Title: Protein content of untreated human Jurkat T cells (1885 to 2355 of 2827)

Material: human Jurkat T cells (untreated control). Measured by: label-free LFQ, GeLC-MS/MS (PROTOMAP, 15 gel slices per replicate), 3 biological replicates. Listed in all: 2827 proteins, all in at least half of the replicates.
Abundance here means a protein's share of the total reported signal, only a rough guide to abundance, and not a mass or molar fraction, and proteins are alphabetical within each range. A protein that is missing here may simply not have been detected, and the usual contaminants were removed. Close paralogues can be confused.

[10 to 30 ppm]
AARSD1 (Alanyl-tRNA editing protein Aarsd1); ABCF2 (ATP-binding cassette sub-family F member 2); ABI1 (Abl interactor 1); ACBD3 (Golgi resident protein GCP60); ACBD6 (Acyl-CoA-binding domain-containing protein 6); ACO1 (Cytoplasmic aconitate hydratase); ACOX1 (Peroxisomal acyl-coenzyme A oxidase 1); ACSF3 (Malonate--CoA ligase ACSF3, mitochondrial); ACSS1 (Acetyl-coenzyme A synthetase 2-like, mitochondrial); ACTR10 (Actin-related protein 10); ADAM10 (Disintegrin and metalloproteinase domain-containing protein 10); ADD1 (Alpha-adducin); ADO (2-aminoethanethiol dioxygenase); ADPRS (ADP-ribosylhydrolase ARH3); AK4 (Adenylate kinase 4, mitochondrial); AKAP8L (A-kinase anchor protein 8-like).
ALDH5A1 (Succinate-semialdehyde dehydrogenase, mitochondrial); ALDH9A1 (4-trimethylaminobutyraldehyde dehydrogenase); ALKBH5 (RNA demethylase ALKBH5); AMPD2 (AMP deaminase 2); ANKHD1 (Ankyrin repeat and KH domain-containing protein 1); AP1B1 (AP-1 complex subunit beta-1); AP1G1 (AP-1 complex subunit gamma-1); AP2S1 (AP-2 complex subunit sigma); APOL2 (Apolipoprotein L2); ARHGAP15 (Rho GTPase-activating protein 15); ARHGAP4 (Rho GTPase-activating protein 4); ARHGAP45 (Rho GTPase-activating protein 45); ARHGEF6 (Rho guanine nucleotide exchange factor 6); ARHGEF7 (Rho guanine nucleotide exchange factor 7); ARID1A (AT-rich interactive domain-containing protein 1A); ARL6IP4 (ADP-ribosylation factor-like protein 6-interacting protein 4).
ARMC6 (Armadillo repeat-containing protein 6); ASRGL1 (Isoaspartyl peptidase/L-asparaginase); ATAD1 (Outer mitochondrial transmembrane helix translocase); ATAD3B (ATPase family AAA domain-containing protein 3B); ATG101 (Autophagy-related protein 101); ATP2A3 (Sarcoplasmic/endoplasmic reticulum calcium ATPase 3); ATP6V0D1 (V-type proton ATPase subunit d 1); ATP6V1C1 (V-type proton ATPase subunit C 1); BAZ1A (Bromodomain adjacent to zinc finger domain protein 1A); BCKDHA (2-oxoisovalerate dehydrogenase subunit alpha, mitochondrial); BCL11B (B-cell lymphoma/leukemia 11B); BCL2 (Apoptosis regulator Bcl-2); BCL7A (B-cell CLL/lymphoma 7 protein family member A); BIN2 (Bridging integrator 2); BORCS5 (BLOC-1-related complex subunit 5); BPHL (Serine hydrolase BPHL).
BPNT2 (Golgi-resident adenosine 3',5'-bisphosphate 3'-phosphatase); BRD4 (Bromodomain-containing protein 4); BUD23 (18S rRNA (guanine-N(7))-methyltransferase); C11orf54 (Ester hydrolase C11orf54); CAMK2G/CAMK2B (Calcium/calmodulin-dependent protein kinase type II subunit gamma); CARS1 (Cysteine--tRNA ligase, cytoplasmic); CASP7 (Caspase-7); CBL (E3 ubiquitin-protein ligase CBL); CC2D1A (Coiled-coil and C2 domain-containing protein 1A); CCAR1 (Cell division cycle and apoptosis regulator protein 1); CCDC137 (Coiled-coil domain-containing protein 137); CCDC43 (Coiled-coil domain-containing protein 43); CCDC47 (PAT complex subunit CCDC47); CCDC86 (Coiled-coil domain-containing protein 86); CCNB1 (G2/mitotic-specific cyclin-B1); CD1B (T-cell surface glycoprotein CD1b).
CD1C (T-cell surface glycoprotein CD1c); CD2AP (CD2-associated protein); CD2BP2 (CD2 antigen cytoplasmic tail-binding protein 2); CD82 (CD82 antigen); CDC123 (Translation initiation factor eIF2 assembly protein); CDC73 (Parafibromin); CDK11B/CDK11A (Cyclin-dependent kinase 11B); CDK5RAP3 (CDK5 regulatory subunit-associated protein 3); CENPF (Centromere protein F); CENPV (Centromere protein V); CFDP1 (Craniofacial development protein 1); CHAMP1 (Chromosome alignment-maintaining phosphoprotein 1); CHD4 (Chromodomain-helicase-DNA-binding protein 4); CHI3L2 (Chitinase-3-like protein 2); CHID1 (Chitinase domain-containing protein 1); CLASP2 (CLIP-associating protein 2).
CLPB (Mitochondrial disaggregase); CLPX (ATP-dependent clpX-like chaperone, mitochondrial); CMSS1 (Protein CMSS1); CNOT1 (CCR4-NOT transcription complex subunit 1); CNOT11 (CCR4-NOT transcription complex subunit 11); COPA (Coatomer subunit alpha); COPG2 (Coatomer subunit gamma-2); CPOX (Oxygen-dependent coproporphyrinogen-III oxidase, mitochondrial); CPSF2 (Cleavage and polyadenylation specificity factor subunit 2); CPSF4 (Cleavage and polyadenylation specificity factor subunit 4); CRLF3 (Cytokine receptor-like factor 3); CSTF1 (Cleavage stimulation factor subunit 1); CSTF2 (Cleavage stimulation factor subunit 2); CTCF (Transcriptional repressor CTCF); CTR9 (RNA polymerase-associated protein CTR9 homolog); CUL4A (Cullin-4A).
CWC27 (Spliceosome-associated protein CWC27 homolog); CYFIP2 (Cytoplasmic FMR1-interacting protein 2); DCTN4 (Dynactin subunit 4); DDX18 (ATP-dependent RNA helicase DDX18); DDX23 (Probable ATP-dependent RNA helicase DDX23); DDX50 (ATP-dependent RNA helicase DDX50); DEF6 (Differentially expressed in FDCP 6 homolog); DERA (Deoxyribose-phosphate aldolase); DGKA (Diacylglycerol kinase alpha); DHRS7 (Dehydrogenase/reductase SDR family member 7); DIDO1 (Death-inducer obliterator 1); DNAJC17 (DnaJ homolog subfamily C member 17); DNAJC2 (DnaJ homolog subfamily C member 2); DNM1L (Dynamin-1-like protein); DNPEP (Aspartyl aminopeptidase); DNTTIP1 (Deoxynucleotidyltransferase terminal-interacting protein 1).
DPF2 (Zinc finger protein ubi-d4); DYNC1H1 (Cytoplasmic dynein 1 heavy chain 1); EBP (3-beta-hydroxysteroid-Delta(8),Delta(7)-isomerase); ECPAS (Proteasome adapter and scaffold protein ECM29); ECSIT (Evolutionarily conserved signaling intermediate in Toll pathway, mitochondrial); EDC3 (Enhancer of mRNA-decapping protein 3); EEA1 (Early endosome antigen 1); EPB41L2 (Band 4.1-like protein 2); EPS15 (Epidermal growth factor receptor substrate 15); EPS15L1 (Epidermal growth factor receptor substrate 15-like 1); ERAP1 (Endoplasmic reticulum aminopeptidase 1); ERI1 (3'-5' exoribonuclease 1); ERP44 (Endoplasmic reticulum resident protein 44); ETNK1 (Ethanolamine kinase 1); FAF1 (FAS-associated factor 1); FAHD1 (Oxaloacetate tautomerase FAHD1, mitochondrial).
FANCI (Fanconi anemia group I protein); FECH (Ferrochelatase, mitochondrial); FHIP2A (FHF complex subunit HOOK interacting protein 2A); FIBP (Acidic fibroblast growth factor intracellular-binding protein); FKBP8 (Peptidyl-prolyl cis-trans isomerase FKBP8); FMNL1 (Formin-like protein 1); FN3KRP (Ketosamine-3-kinase); FNTA (Protein farnesyltransferase/geranylgeranyltransferase type-1 subunit alpha); FTO (Alpha-ketoglutarate-dependent dioxygenase FTO); FTSJ3 (pre-rRNA 2'-O-ribose RNA methyltransferase FTSJ3); FXR1 (RNA-binding protein FXR1); GABPA (GA-binding protein alpha chain); GALE (UDP-glucose 4-epimerase); GAPVD1 (GTPase-activating protein and VPS9 domain-containing protein 1); GAS2 (Growth arrest-specific protein 2); GATAD2A (Transcriptional repressor p66-alpha).
GBE1 (1,4-alpha-glucan-branching enzyme); GBP1 (Guanylate-binding protein 1); GEMIN6 (Gem-associated protein 6); GET4 (Golgi to ER traffic protein 4 homolog); GIT1 (ARF GTPase-activating protein GIT1); GLG1 (Golgi apparatus protein 1); GMDS (GDP-mannose 4,6 dehydratase); GNL1 (Guanine nucleotide-binding protein-like 1); GNL3 (Guanine nucleotide-binding protein-like 3); GNL3L (Guanine nucleotide-binding protein-like 3-like protein); GOLGA3 (Golgin subfamily A member 3); GOLGB1 (Golgin subfamily B member 1); GPKOW (G-patch domain and KOW motifs-containing protein); GSDMD (Gasdermin-D); GSK3B (Glycogen synthase kinase-3 beta); GTF2E1 (General transcription factor IIE subunit 1).
GTF2F1 (General transcription factor IIF subunit 1); HDAC2 (Histone deacetylase 2); HELLS (Lymphoid-specific helicase); HGS (Hepatocyte growth factor-regulated tyrosine kinase substrate); HIF1AN (Hypoxia-inducible factor 1-alpha inhibitor); HIRIP3 (HIRA-interacting protein 3); HK1 (Hexokinase-1); HK2 (Hexokinase-2); HMGN5 (High mobility group nucleosome-binding domain-containing protein 5); HSDL2 (Hydroxysteroid dehydrogenase-like protein 2); HSPA14 (Heat shock 70 kDa protein 14); IAH1 (Isoamyl acetate-hydrolyzing esterase 1 homolog); IDE (Insulin-degrading enzyme); IGF2BP3 (Insulin-like growth factor 2 mRNA-binding protein 3); IK (Protein Red); INF2 (Inverted formin-2).
IPO9 (Importin-9); IQGAP2 (Ras GTPase-activating-like protein IQGAP2); IRF2BP2 (Interferon regulatory factor 2-binding protein 2); ISOC1 (Isochorismatase domain-containing protein 1); IST1 (IST1 homolog); ITGB2 (Integrin beta-2); ITM2A (Integral membrane protein 2A); JAM3 (Junctional adhesion molecule C); KCTD5 (BTB/POZ domain-containing protein KCTD5); KIF15 (Kinesin-like protein KIF15); KIF2C (Kinesin-like protein KIF2C); KIF4A (Chromosome-associated kinesin KIF4A); KIFC1 (Kinesin-like protein KIFC1); KLC1 (Kinesin light chain 1); KRI1 (Protein KRI1 homolog); KYAT3 (Kynurenine--oxoglutarate transaminase 3).
LACTB2 (Endoribonuclease LACTB2); LANCL1 (Glutathione S-transferase LANCL1); LANCL2 (LanC-like protein 2); LARP4 (La-related protein 4); LBR (Delta(14)-sterol reductase LBR); LCMT1 (Leucine carboxyl methyltransferase 1); LCP2 (Lymphocyte cytosolic protein 2); LEMD2 (LEM domain-containing protein 2); LEO1 (RNA polymerase-associated protein LEO1); LIG3 (DNA ligase 3); LNPEP (Leucyl-cystinyl aminopeptidase); LSM14A (Protein LSM14 homolog A); LYSMD2 (LysM and putative peptidoglycan-binding domain-containing protein 2); LZTFL1 (Leucine zipper transcription factor-like protein 1); M6PR (Cation-dependent mannose-6-phosphate receptor); MAEA (E3 ubiquitin-protein transferase MAEA).
MAGED2 (Melanoma-associated antigen D2); MAP1A (Microtubule-associated protein 1A); MAP7D1 (MAP7 domain-containing protein 1); MAPKAPK3 (MAP kinase-activated protein kinase 3); MAZ (Myc-associated zinc finger protein); MCMBP (Mini-chromosome maintenance complex-binding protein); MED18 (Mediator of RNA polymerase II transcription subunit 18); MED27 (Mediator of RNA polymerase II transcription subunit 27); MED28 (Mediator of RNA polymerase II transcription subunit 28); MED8 (Mediator of RNA polymerase II transcription subunit 8); METAP2 (Methionine aminopeptidase 2); METTL1 (tRNA (guanine-N(7)-)-methyltransferase); MFF (Mitochondrial fission factor); MKI67 (Proliferation marker protein Ki-67); MMAB (Corrinoid adenosyltransferase MMAB); MNAT1 (CDK-activating kinase assembly factor MAT1).
MND1 (Meiotic nuclear division protein 1 homolog); MOGS (Mannosyl-oligosaccharide glucosidase); MPG (DNA-3-methyladenine glycosylase); MPI (Mannose-6-phosphate isomerase); MRM3 (rRNA methyltransferase 3, mitochondrial); MRPL16 (Large ribosomal subunit protein uL16m); MRPL20 (Large ribosomal subunit protein bL20m); MRPL24 (Large ribosomal subunit protein uL24m); MRPL39 (Large ribosomal subunit protein mL39); MRPS2 (Small ribosomal subunit protein uS2m); MRPS31 (Small ribosomal subunit protein mS31); MRPS9 (Small ribosomal subunit protein uS9m); MVB12A (Multivesicular body subunit 12A); MYD88 (Myeloid differentiation primary response protein MyD88); MYL4 (Myosin light chain 4); NAE1 (NEDD8-activating enzyme E1 regulatory subunit).
NAT10 (RNA cytidine acetyltransferase); NCAPH (Condensin complex subunit 2); NCOA5 (Nuclear receptor coactivator 5); NCOR1 (Nuclear receptor corepressor 1); NDRG3 (Protein NDRG3); NDUFS2 (NADH dehydrogenase [ubiquinone] iron-sulfur protein 2, mitochondrial); NDUFV1 (NADH dehydrogenase [ubiquinone] flavoprotein 1, mitochondrial); NELFA (Negative elongation factor A); NELFB (Negative elongation factor B); NELFCD (Negative elongation factor C/D); NELFE (Negative elongation factor E); NGDN (Neuroguidin); NIP7 (60S ribosome subunit biogenesis protein NIP7 homolog); NOC3L (Nucleolar complex protein 3 homolog); NOMO2/NOMO3/NOMO1 (BOS complex subunit NOMO2); NOP14 (Nucleolar protein 14).
NOP2 (28S rRNA (cytosine(4447)-C(5))-methyltransferase); NOP56 (Nucleolar protein 56); NOP58 (Nucleolar protein 58); NRBP1 (Nuclear receptor-binding protein); NRDC (Nardilysin); NSF (Vesicle-fusing ATPase); NT5C (5'(3')-deoxyribonucleotidase, cytosolic type); NT5C2 (Cytosolic purine 5'-nucleotidase); NUFIP2 (FMR1-interacting protein NUFIP2); NUP107 (Nuclear pore complex protein Nup107); NUP155 (Nuclear pore complex protein Nup155); NUP205 (Nuclear pore complex protein Nup205); NUP62 (Nuclear pore glycoprotein p62); NUP85 (Nuclear pore complex protein Nup85); NUP98 (Nuclear pore complex protein Nup98-Nup96); NUSAP1 (Nucleolar and spindle-associated protein 1).
OGFOD1 (Prolyl 3-hydroxylase OGFOD1); OGFR (Opioid growth factor receptor); P4HA1 (Prolyl 4-hydroxylase subunit alpha-1); PAF1 (RNA polymerase II-associated factor 1 homolog); PAPSS1 (Bifunctional 3'-phosphoadenosine 5'-phosphosulfate synthase 1); PATL1 (Protein PAT1 homolog 1); PBRM1 (Protein polybromo-1); PCF11 (Pre-mRNA cleavage complex 2 protein Pcf11); PCYT2 (Ethanolamine-phosphate cytidylyltransferase); PDE12 (2',5'-phosphodiesterase 12); PDHA1 (Pyruvate dehydrogenase E1 component subunit alpha, somatic form, mitochondrial); PELO (Protein pelota homolog); PELP1 (Proline-, glutamic acid- and leucine-rich protein 1); PEX11B (Peroxisomal membrane protein 11B); PHAX (Phosphorylated adapter RNA export protein); PIK3R1 (Phosphatidylinositol 3-kinase regulatory subunit alpha).
PINX1 (PIN2/TERF1-interacting telomerase inhibitor 1); PITRM1 (Presequence protease, mitochondrial); PKN1 (Serine/threonine-protein kinase N1); PLCG1 (1-phosphatidylinositol 4,5-bisphosphate phosphodiesterase gamma-1); PLEC (Plectin); PLS1 (Plastin-1); PM20D2 (Xaa-Arg dipeptidase); PML (Protein PML); PMPCB (Mitochondrial-processing peptidase subunit beta); POLA2 (DNA polymerase alpha subunit B); POLD1 (DNA polymerase delta catalytic subunit); POLD2 (DNA polymerase delta subunit 2); POLR1A (DNA-directed RNA polymerase I subunit RPA1); POLR2A (DNA-directed RNA polymerase II subunit RPB1); POLR2B (DNA-directed RNA polymerase II subunit RPB2); POR (NADPH--cytochrome P450 reductase).
PPIG (Peptidyl-prolyl cis-trans isomerase G); PPP1R12A (Protein phosphatase 1 regulatory subunit 12A); PPP1R2/PPP1R2B (Protein phosphatase inhibitor 2); PPP2R5C (Serine/threonine-protein phosphatase 2A 56 kDa regulatory subunit gamma isoform); PPP3R1 (Calcineurin subunit B type 1); PPP4R2 (Serine/threonine-protein phosphatase 4 regulatory subunit 2); PPP4R3A (Serine/threonine-protein phosphatase 4 regulatory subunit 3A); PPP6R1 (Serine/threonine-protein phosphatase 6 regulatory subunit 1); PPP6R3 (Serine/threonine-protein phosphatase 6 regulatory subunit 3); PREP (Prolyl endopeptidase); PRIM2 (DNA primase large subunit); PRKAA1 (5'-AMP-activated protein kinase catalytic subunit alpha-1); PRKRIP1 (PRKR-interacting protein 1); PRMT1 (Protein arginine N-methyltransferase 1); PRP4K (Serine/threonine-protein kinase PRP4 homolog); PRRC2A (Protein PRRC2A).
PSMC3IP (Homologous-pairing protein 2 homolog); PTCD3 (Small ribosomal subunit protein mS39); PTGES2 (Prostaglandin E synthase 2); PTPN1 (Tyrosine-protein phosphatase non-receptor type 1); PTPN11 (Tyrosine-protein phosphatase non-receptor type 11); PTPN6 (Tyrosine-protein phosphatase non-receptor type 6); PUM1 (Pumilio homolog 1); PUM3 (Pumilio homolog 3); PURB (Transcriptional regulator protein Pur-beta); PWP1 (Periodic tryptophan protein 1 homolog); PYGB (Glycogen phosphorylase, brain form); QTRT1 (Queuine tRNA-ribosyltransferase catalytic subunit 1); RAB23 (Ras-related protein Rab-23); RAB43 (Ras-related protein Rab-43); RAD21 (Double-strand-break repair protein rad21 homolog); RAD50 (DNA repair protein RAD50).
RASAL3 (RAS protein activator like-3); RASSF5 (Ras association domain-containing protein 5); RBM10 (RNA-binding protein 10); RBM12B (RNA-binding protein 12B); RBM15 (RNA-binding protein 15); RBM22 (Pre-mRNA-splicing factor RBM22); RBM26 (RNA-binding protein 26); RBM42 (RNA-binding protein 42); RCN1 (Reticulocalbin-1); RCOR1 (REST corepressor 1); RCSD1 (CapZ-interacting protein); RFC1 (Replication factor C subunit 1); RIC8A (Chaperone Ric-8A); RNF20 (E3 ubiquitin-protein ligase BRE1A); RNPEP (Aminopeptidase B); RO60 (RNA-binding protein RO60).
ROCK1 (Rho-associated protein kinase 1); RPAP3 (RNA polymerase II-associated protein 3); RPRD2 (Regulation of nuclear pre-mRNA domain-containing protein 2); RRBP1 (Ribosome-binding protein 1); RRP1 (Ribosomal RNA processing protein 1 homolog A); RRP12 (RRP12-like protein); RRP1B (Ribosomal RNA processing protein 1 homolog B); RSL1D1 (Ribosomal L1 domain-containing protein 1); RTF1 (RNA polymerase-associated protein RTF1 homolog); SAAL1 (Protein SAAL1); SAFB2 (Scaffold attachment factor B2); SAP30BP (SAP30-binding protein); SARS2 (Serine--tRNA ligase, mitochondrial); SCAMP1 (Secretory carrier-associated membrane protein 1); SCFD1 (Sec1 family domain-containing protein 1); SDHA (Succinate dehydrogenase [ubiquinone] flavoprotein subunit, mitochondrial).
SEC16A (Protein transport protein Sec16A); SEC23IP (SEC23-interacting protein); SEC24C (Protein transport protein Sec24C); SEC31A (Protein transport protein Sec31A); SEC63 (Translocation protein SEC63 homolog); SH3GL1 (Endophilin-A2); SH3GLB2 (Endophilin-B2); SH3KBP1 (SH3 domain-containing kinase-binding protein 1); SIRT5 (NAD-dependent protein deacylase sirtuin-5, mitochondrial); SLC1A5 (Neutral amino acid transporter B(0)); SLC4A1AP (Kanadaptin); SLTM (SAFB-like transcription modulator); SMARCA4 (SWI/SNF-related matrix-associated actin-dependent regulator of chromatin subfamily A member 4); SMARCC2 (SWI/SNF complex subunit SMARCC2); SMARCD1 (SWI/SNF-related matrix-associated actin-dependent regulator of chromatin subfamily D member 1); SMARCD2 (SWI/SNF-related matrix-associated actin-dependent regulator of chromatin subfamily D member 2).
SMN1 (Survival motor neuron protein); SNAP23 (Synaptosomal-associated protein 23); SNX2 (Sorting nexin-2); SNX6 (Sorting nexin-6); SON (Protein SON); SPN (Leukosialin); SRPK1 (SRSF protein kinase 1); SRPK2 (SRSF protein kinase 2); SRSF4 (Serine/arginine-rich splicing factor 4); SSBP2 (Single-stranded DNA-binding protein 2); STAG2 (Cohesin subunit SA-2); STAT1 (Signal transducer and activator of transcription 1-alpha/beta); STAT3 (Signal transducer and activator of transcription 3); STAU1 (Double-stranded RNA-binding protein Staufen homolog 1); STEEP1 (STING ER exit protein); STK4 (Serine/threonine-protein kinase 4).
STRBP (Spermatid perinuclear RNA-binding protein); STX18 (Syntaxin-18); STXBP2 (Syntaxin-binding protein 2); SUGP2 (SURP and G-patch domain-containing protein 2); SUPT6H (Transcription elongation factor SPT6); SYMPK (Symplekin); TAPBP (Tapasin); TBCD (Tubulin-specific chaperone D); TBCE (Tubulin-specific chaperone E); TBL1XR1 (F-box-like/WD repeat-containing protein TBL1XR1); TBRG4 (FAST kinase domain-containing protein 4); TCF12 (Transcription factor 12); TCF7 (Transcription factor 7); TERF2 (Telomeric repeat-binding factor 2); TEX264 (Testis-expressed protein 264); THOC1 (THO complex subunit 1).
THOP1 (Thimet oligopeptidase); TIMM21 (Mitochondrial import inner membrane translocase subunit Tim21); TKFC (Triokinase/FMN cyclase); TMED1 (Transmembrane emp24 domain-containing protein 1); TMED3 (Transmembrane emp24 domain-containing protein 3); TNPO3 (Transportin-3); TOLLIP (Toll-interacting protein); TOMM70 (Mitochondrial import receptor subunit TOM70); TPP1 (Tripeptidyl-peptidase 1); TPX2 (Targeting protein for Xklp2); TRIM33 (E3 ubiquitin-protein ligase TRIM33); TRIP12 (E3 ubiquitin-protein ligase TRIP12); TRMT6 (tRNA (adenine(58)-N(1))-methyltransferase non-catalytic subunit TRM6); TRNT1 (CCA tRNA nucleotidyltransferase 1, mitochondrial); TRRAP (Transformation/transcription domain-associated protein); TSPAN7 (Tetraspanin-7).
TSPYL5 (Testis-specific Y-encoded-like protein 5); TSR1 (Pre-rRNA-processing protein TSR1 homolog); TTC33 (Tetratricopeptide repeat protein 33); TTC4 (Tetratricopeptide repeat protein 4); TUBB4A (Tubulin beta-4A chain); TXLNA (Alpha-taxilin); UBA5 (Ubiquitin-like modifier-activating enzyme 5); UBA6 (Ubiquitin-like modifier-activating enzyme 6); UBE3A (Ubiquitin-protein ligase E3A); UBR7 (Putative E3 ubiquitin-protein ligase UBR7); UBXN4 (UBX domain-containing protein 4); UFL1 (E3 UFM1-protein ligase 1); UNC45A (Protein unc-45 homolog A); USP10 (Ubiquitin carboxyl-terminal hydrolase 10); USP39 (Ubiquitin carboxyl-terminal hydrolase 39); VASP (Vasodilator-stimulated phosphoprotein).
VAV1 (Proto-oncogene vav); VPS4A (Vacuolar protein sorting-associated protein 4A); VTI1B (Vesicle transport through interaction with t-SNAREs homolog 1B); WAPL (Wings apart-like protein homolog); WAS (Actin nucleation-promoting factor WAS); WASF2 (Actin-binding protein WASF2); WASHC2A (WASH complex subunit 2A); WBP11 (WW domain-binding protein 11); WDHD1 (WD repeat and HMG-box DNA-binding protein 1); WDR5 (WD repeat-containing protein 5); XAB2 (Pre-mRNA-splicing factor SYF1); XPO7 (Exportin-7); XRCC1 (DNA repair protein XRCC1); YEATS4 (YEATS domain-containing protein 4); YME1L1 (ATP-dependent zinc metalloprotease YME1L1); YTHDF3 (YTH domain-containing family protein 3).
YY1 (Transcriptional repressor protein YY1); ZC3H11A (Zinc finger CCCH domain-containing protein 11A); ZC3HAV1 (Zinc finger CCCH-type antiviral protein 1); ZNF638 (Zinc finger protein 638); ZPR1 (Zinc finger protein ZPR1); ZW10 (Centromere/kinetochore protein zw10 homolog); ZYX (Zyxin).